RPL22B Large ribosomal subunit protein eL22B in Saccharomyces cerevisiae [P56628]

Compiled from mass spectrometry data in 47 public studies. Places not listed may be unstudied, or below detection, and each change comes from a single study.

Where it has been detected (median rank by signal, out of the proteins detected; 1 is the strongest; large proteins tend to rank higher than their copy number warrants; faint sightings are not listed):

* cultured cells	rank 1400 of 3400 (40 studies, middle half 820 to 1900)
* colonies	rank 1500 of 2500 (1 study)

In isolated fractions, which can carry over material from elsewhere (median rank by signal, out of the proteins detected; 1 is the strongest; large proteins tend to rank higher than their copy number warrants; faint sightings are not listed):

* cultured cells, 78,000 g pellet	rank 140 of 2800 (1 study)
* cultured cells, 24,000 g pellet	rank 230 of 3400 (1 study)
* cultured cells, 12,000 g pellet	rank 370 of 3600 (1 study)
* cultured cells, cytosol	rank 350 of 2600 (1 study)
* cultured cells, 1,000 g pellet	rank 610 of 3900 (1 study)
* cultured cells, ribosomes	rank 470 of 1900 (1 study)
* cultured cells, 6,000 g pellet	rank 720 of 4000 (1 study)
* cultured cells, 3,000 g pellet	rank 830 of 3900 (1 study)
* cultured cells, mitochondria	rank 1000 of 4100 (1 study)

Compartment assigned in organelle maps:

* ribosome	yeast cells

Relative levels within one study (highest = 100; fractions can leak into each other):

* fractions of cultured cells: 78,000 g pellet 100, 24,000 g pellet 46, cytosol 35, 12,000 g pellet 27, down to 3,000 g pellet 15

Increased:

* sucrose gradient fractions of formaldehyde-crosslinked cytoplasmic extracts from Saccharomyces cerevisiae BY4741 cells; 0.45 mM H2O2 (15 min) vs untreated, monosome fraction: 4-fold (n=4)
* sucrose gradient fractions of formaldehyde-crosslinked cytoplasmic extracts from Saccharomyces cerevisiae BY4741 cells; 10 mM 3-AT (15 min) vs untreated, monosome fraction: 4.5-fold (n=4)

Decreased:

* wild-type Saccharomyces cerevisiae cells grown in SCD medium; tunicamycin (4 h) vs untreated: 2.4-fold (n=4)
* wild-type Saccharomyces cerevisiae cells grown in SCD medium; rpn4 deletion vs wild type, both untreated: 1.6-fold (n=4)
* wild-type Saccharomyces cerevisiae cells grown in SCD medium; tunicamycin (4 h) vs untreated, in rpn4 deletion cells: 1.8-fold (n=4)
* Saccharomyces cerevisiae cells; 42 °C for 60 min vs 25 °C, Hsf1-depleted Msn2/4-deleted cells: 2.3-fold (n=3)
* Saccharomyces cerevisiae BY4741 yeast cells; spe1 deletion vs wild type, both under 6 h nitrogen starvation: 3.4-fold (n=4)
* whole-cell homogenate of Saccharomyces cerevisiae (strain SSY122) cells grown in SCD medium; 8 mM DTT (2 h) vs untreated: 1.6-fold (n=3)
* whole-cell homogenate of Saccharomyces cerevisiae (strain SSY122) cells grown in SCD medium; 2 ug/ml tunicamycin (3 h) vs untreated: 2-fold (n=3)

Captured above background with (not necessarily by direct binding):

* anti-ALFA pull-downs from Saccharomyces cerevisiae cells; ALFA-tagged Lcb1 lacking transmembrane helix 1 pull-down vs untagged control pull-down: 3.2-fold (n=3)